Plasmodium falciparum PF3D7_0404600, Uncharacterized protein

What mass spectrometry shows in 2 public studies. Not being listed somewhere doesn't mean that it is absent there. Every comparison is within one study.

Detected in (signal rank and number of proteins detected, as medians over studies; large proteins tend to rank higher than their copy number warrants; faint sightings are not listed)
* cultured cells: no. 2900 of 4100 (1 study)
* asexual blood stage (Plasmodium falciparum with Homo sapiens): no. 4100 of 5900 (1 study)

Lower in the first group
* GD1 knockout vs wild type, day 5 [Plasmodium falciparum gametocytes in cultured human red blood cells]: 1.8× (n=5)